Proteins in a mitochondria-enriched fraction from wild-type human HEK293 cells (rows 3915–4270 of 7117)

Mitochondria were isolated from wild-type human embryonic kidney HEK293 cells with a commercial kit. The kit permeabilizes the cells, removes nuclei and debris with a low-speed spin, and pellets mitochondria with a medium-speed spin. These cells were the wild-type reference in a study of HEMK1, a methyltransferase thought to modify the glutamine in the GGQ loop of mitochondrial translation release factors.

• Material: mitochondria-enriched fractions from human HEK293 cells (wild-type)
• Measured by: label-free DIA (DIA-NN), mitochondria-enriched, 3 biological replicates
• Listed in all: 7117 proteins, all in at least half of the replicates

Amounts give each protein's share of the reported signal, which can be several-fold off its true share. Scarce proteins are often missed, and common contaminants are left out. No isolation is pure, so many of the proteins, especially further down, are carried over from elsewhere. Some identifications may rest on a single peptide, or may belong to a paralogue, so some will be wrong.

3915. OXSR1: 17 ppm
3916. DDAH2: 17 ppm
3917. PEMT: 17 ppm
3918. CCDC93: 17 ppm
3919. SATB1: 17 ppm
3920. CASP7: 17 ppm
3921. CNOT9: 17 ppm
3922. UGP2: 17 ppm
3923. NLE1: 17 ppm
3924. PAFAH2: 17 ppm
3925. GTF2F1: 17 ppm
3926. TELO2: 17 ppm
3927. SH3BGRL3: 17 ppm
3928. ALKBH7: 17 ppm
3929. ARG1: 17 ppm
3930. RNF169: 17 ppm
3931. GBA2: 17 ppm
3932. SLC39A1: 17 ppm
3933. KCNJ11: 17 ppm
3934. CYTH3: 17 ppm
3935. PHF10: 17 ppm
3936. EXOC4: 17 ppm
3937. RPRD2: 17 ppm
3938. MCM3AP: 17 ppm
3939. MFSD3: 17 ppm
3940. SRPK2: 17 ppm
3941. NECTIN3: 17 ppm
3942. CTNNB1: 17 ppm
3943. INPPL1: 17 ppm
3944. ANKHD1: 17 ppm
3945. CDS1: 17 ppm
3946. DPY30: 17 ppm
3947. SELENOF: 17 ppm
3948. SNRPC: 17 ppm
3949. SLC16A3: 17 ppm
3950. CENPK: 17 ppm
3951. WDR12: 17 ppm
3952. RBM15B: 17 ppm
3953. ARF3: 17 ppm
3954. SART3: 17 ppm
3955. WDR6: 17 ppm
3956. SETD1A: 17 ppm
3957. MME: 17 ppm
3958. HAUS1: 17 ppm
3959. CRELD2: 17 ppm
3960. CCDC9: 17 ppm
3961. SLC35A5: 17 ppm, seen in 2 of 3
3962. SLC35E2B: 17 ppm
3963. REEP1: 17 ppm
3964. SUPT4H1: 17 ppm
3965. CHMP4C: 17 ppm
3966. ZNF451: 17 ppm
3967. GLT8D2: 17 ppm
3968. NEPRO: 17 ppm
3969. UBTD1: 17 ppm
3970. SLC38A7: 17 ppm
3971. TUBB2A: 17 ppm
3972. AMOTL1: 17 ppm
3973. MSH3: 17 ppm
3974. CTDSP1: 17 ppm
3975. SH3BGRL: 17 ppm
3976. HIBCH: 17 ppm
3977. SELENOO: 17 ppm
3978. MCMBP: 17 ppm
3979. LRP10: 17 ppm
3980. FBXW11: 17 ppm
3981. RO60: 17 ppm
3982. PAK3: 17 ppm
3983. MINK1: 17 ppm
3984. TUSC3: 17 ppm
3985. NSMCE3: 17 ppm
3986. NELFB: 17 ppm
3987. SLC23A2: 17 ppm
3988. PIGW: 17 ppm
3989. HEATR3: 17 ppm
3990. ZDHHC7: 17 ppm, seen in 2 of 3
3991. GOLT1B: 17 ppm
3992. CEP192: 17 ppm
3993. CNTN1: 17 ppm
3994. TGFBR1: 17 ppm
3995. TXNDC11: 17 ppm
3996. CLK3: 17 ppm
3997. RANBP6: 17 ppm
3998. UPF2: 17 ppm
3999. CEP170: 17 ppm
4000. TBP: 17 ppm
4001. SLC41A1: 17 ppm
4002. NELFCD: 17 ppm
4003. HLA-DRB1: 17 ppm
4004. GOPC: 17 ppm
4005. ATRX: 17 ppm
4006. OCRL: 17 ppm
4007. MBOAT1: 16 ppm
4008. COG7: 16 ppm
4009. TPT1: 16 ppm
4010. FLVCR1: 16 ppm
4011. ADGRV1: 16 ppm
4012. TYW1: 16 ppm
4013. MED17: 16 ppm
4014. RAB2A: 16 ppm
4015. EP400: 16 ppm
4016. MORC2: 16 ppm
4017. PPM1L: 16 ppm
4018. KIAA1217: 16 ppm
4019. BORCS8: 16 ppm, seen in 2 of 3
4020. NICOL1: 16 ppm
4021. NAA35: 16 ppm
4022. AVL9: 16 ppm
4023. RINT1: 16 ppm
4024. MLLT1: 16 ppm
4025. RAB5IF: 16 ppm
4026. POLD3: 16 ppm
4027. RASSF8: 16 ppm
4028. SGTA: 16 ppm
4029. RBPMS: 16 ppm
4030. ELOA: 16 ppm
4031. SLC35C1: 16 ppm
4032. FHOD1: 16 ppm
4033. ABCB9: 16 ppm, seen in 2 of 3
4034. TMF1: 16 ppm
4035. UXS1: 16 ppm
4036. ALG13: 16 ppm
4037. FDPS: 16 ppm
4038. CDK12: 16 ppm
4039. SLC6A8: 16 ppm
4040. MAN1C1: 16 ppm
4041. CPSF4: 16 ppm
4042. S100A6: 16 ppm
4043. BORCS5: 16 ppm
4044. RPIA: 16 ppm
4045. C2CD3: 16 ppm
4046. DMAP1: 16 ppm
4047. MET: 16 ppm
4048. CLCN2: 16 ppm
4049. TMEM9B: 16 ppm
4050. EPN2: 16 ppm
4051. DHX37: 16 ppm
4052. CBX2: 16 ppm
4053. POLE: 16 ppm
4054. PTPRE: 16 ppm
4055. TPRG1L: 16 ppm
4056. MIEF2: 16 ppm
4057. RPA3: 16 ppm
4058. HGS: 16 ppm
4059. PEX2: 16 ppm
4060. WNK4: 16 ppm
4061. MCRIP1: 16 ppm
4062. IL13RA1: 16 ppm
4063. UBL3: 16 ppm
4064. GABARAPL2: 16 ppm
4065. BLVRB: 16 ppm
4066. PSPH: 16 ppm
4067. LSM4: 16 ppm
4068. GNPTAB: 16 ppm
4069. ARSB: 16 ppm
4070. MTERF1: 16 ppm
4071. RAC2: 16 ppm, seen in 2 of 3
4072. TRAPPC5: 16 ppm
4073. IFT88: 16 ppm, seen in 2 of 3
4074. PSMC1: 16 ppm
4075. PAXX: 16 ppm
4076. RNF114: 16 ppm, seen in 2 of 3
4077. LSM6: 16 ppm
4078. FARSA: 16 ppm
4079. TOM1: 16 ppm
4080. DYNLRB2: 16 ppm
4081. MTERF4: 16 ppm
4082. COG3: 16 ppm
4083. COQ6: 16 ppm
4084. CDKN2AIP: 16 ppm
4085. EMILIN3: 16 ppm
4086. CWC22: 16 ppm
4087. KMT2A: 16 ppm
4088. PRPSAP1: 16 ppm
4089. FOXK1: 16 ppm
4090. MYO10: 16 ppm
4091. CROT: 16 ppm
4092. FERMT2: 16 ppm
4093. ATAD5: 16 ppm
4094. RHOBTB2: 16 ppm
4095. EBF2: 16 ppm
4096. DMPK: 16 ppm
4097. PIGB: 16 ppm
4098. RPLP1: 16 ppm
4099. RNF40: 16 ppm
4100. MANEA: 16 ppm
4101. NSUN5: 16 ppm
4102. MAT2B: 16 ppm
4103. PLEKHH3: 16 ppm
4104. MT-ND1: 16 ppm
4105. VMP1: 16 ppm
4106. SORBS1: 16 ppm
4107. SLC25A23: 16 ppm
4108. VEZF1: 16 ppm
4109. PKN1: 16 ppm
4110. PNISR: 16 ppm
4111. STARD7: 16 ppm
4112. SEMA4C: 16 ppm
4113. MIGA1: 16 ppm
4114. SLC9A8: 16 ppm
4115. LUZP1: 16 ppm
4116. COX17: 16 ppm
4117. FUT11: 15 ppm
4118. ROCK1: 15 ppm
4119. PLSCR3: 15 ppm
4120. CIZ1: 15 ppm
4121. MAD1L1: 15 ppm
4122. SIRT5: 15 ppm
4123. UBXN7: 15 ppm
4124. EED: 15 ppm
4125. TEX2: 15 ppm
4126. TSR3: 15 ppm
4127. TUBGCP2: 15 ppm
4128. SIPA1: 15 ppm
4129. GBGT1: 15 ppm
4130. TBC1D23: 15 ppm
4131. ABCF3: 15 ppm
4132. RTF2: 15 ppm
4133. SMIM20: 15 ppm
4134. ACTMAP: 15 ppm
4135. PSME2: 15 ppm
4136. ZC3H13: 15 ppm
4137. TBCD: 15 ppm
4138. C6orf120: 15 ppm
4139. PSMB2: 15 ppm
4140. HEG1: 15 ppm
4141. WDR76: 15 ppm
4142. CMPK2: 15 ppm
4143. CLNS1A: 15 ppm
4144. FAM89A: 15 ppm
4145. COG5: 15 ppm
4146. SLC6A6: 15 ppm
4147. CLN8: 15 ppm
4148. MNAT1: 15 ppm
4149. MPI: 15 ppm
4150. QSOX1: 15 ppm
4151. HAUS6: 15 ppm
4152. ARG2: 15 ppm
4153. PPP1R10: 15 ppm
4154. RAP2C: 15 ppm
4155. GRTP1: 15 ppm
4156. PRKCQ: 15 ppm
4157. NAAA: 15 ppm
4158. VPS51: 15 ppm
4159. BTAF1: 15 ppm
4160. DTL: 15 ppm, seen in 2 of 3
4161. SDCBP: 15 ppm
4162. ARPC2: 15 ppm
4163. HAUS8: 15 ppm
4164. PINX1: 15 ppm
4165. MBD2: 15 ppm
4166. LRIG3: 15 ppm
4167. MAP1A: 15 ppm
4168. TMBIM6: 15 ppm
4169. DMTN: 15 ppm
4170. RELA: 15 ppm
4171. SF1: 15 ppm
4172. DHX57: 15 ppm
4173. FAM83H: 15 ppm
4174. GNG2: 15 ppm
4175. WASHC5: 15 ppm
4176. BARGIN: 15 ppm
4177. PPIL4: 15 ppm
4178. UBA6: 15 ppm
4179. PRPSAP2: 15 ppm
4180. SEPTIN10: 15 ppm
4181. BDH2: 15 ppm
4182. PSAP: 15 ppm
4183. PLS1: 15 ppm
4184. ATL3: 15 ppm
4185. PHF14: 15 ppm
4186. DCTN2: 15 ppm
4187. GPATCH11: 15 ppm
4188. PDP2: 15 ppm
4189. TRAF6: 15 ppm
4190. SEPTIN6: 15 ppm
4191. MARK3: 15 ppm
4192. ZKSCAN8: 15 ppm, seen in 2 of 3
4193. TYK2: 15 ppm
4194. SPIRE1: 15 ppm
4195. AP1AR: 15 ppm
4196. S100A9: 15 ppm
4197. ALDH1L1: 15 ppm
4198. SQLE: 15 ppm
4199. TSC2: 15 ppm
4200. STXBP5: 15 ppm
4201. SNX12: 15 ppm
4202. MOCS1: 15 ppm
4203. WIPF2: 15 ppm
4204. SERAC1: 15 ppm
4205. BABAM2: 15 ppm
4206. CEP152: 15 ppm
4207. AURKA: 15 ppm
4208. BRD1: 15 ppm
4209. VIRMA: 15 ppm
4210. EIF2D: 15 ppm
4211. SAP130: 15 ppm
4212. SNX1: 15 ppm
4213. ACTR2: 15 ppm
4214. TAF3: 15 ppm
4215. THAP12: 15 ppm
4216. POLR1B: 15 ppm
4217. NELFE: 15 ppm
4218. STX2: 15 ppm
4219. GTF2E2: 15 ppm
4220. PBX2: 15 ppm
4221. POFUT2: 15 ppm
4222. TLE5: 15 ppm
4223. RNASEH2B: 15 ppm
4224. GPRIN1: 15 ppm
4225. MAU2: 15 ppm
4226. HIC2: 15 ppm
4227. TRUB1: 15 ppm
4228. ACP6: 15 ppm
4229. PPIL2: 15 ppm
4230. NEU1: 15 ppm
4231. TTI1: 14 ppm
4232. TRAF4: 14 ppm
4233. CD99: 14 ppm
4234. IFRD2: 14 ppm
4235. DAPK1: 14 ppm
4236. SIDT2: 14 ppm
4237. PCID2: 14 ppm
4238. DHX29: 14 ppm
4239. KAT6A: 14 ppm
4240. CDC23: 14 ppm
4241. VPS13D: 14 ppm
4242. EEFSEC: 14 ppm
4243. TRMT61B: 14 ppm
4244. PRKCD: 14 ppm
4245. PPP2R5E: 14 ppm
4246. STBD1: 14 ppm
4247. SRXN1: 14 ppm
4248. AAK1: 14 ppm
4249. CSNK1G1: 14 ppm
4250. BLZF1: 14 ppm
4251. UBQLN2: 14 ppm
4252. TAF6L: 14 ppm
4253. COCH: 14 ppm
4254. RPAP3: 14 ppm
4255. GRAMD1B: 14 ppm
4256. TRAPPC3: 14 ppm
4257. VPS35L: 14 ppm
4258. WAC: 14 ppm
4259. SPPL2A: 14 ppm
4260. FUT4: 14 ppm
4261. PRDX2: 14 ppm
4262. TMEM128: 14 ppm
4263. BACE1: 14 ppm
4264. SPCS1: 14 ppm
4265. CCZ1: 14 ppm
4266. PLCD3: 14 ppm
4267. NSMCE4A: 14 ppm
4268. NOL7: 14 ppm
4269. ACTR8: 14 ppm
4270. RAB11FIP5: 14 ppm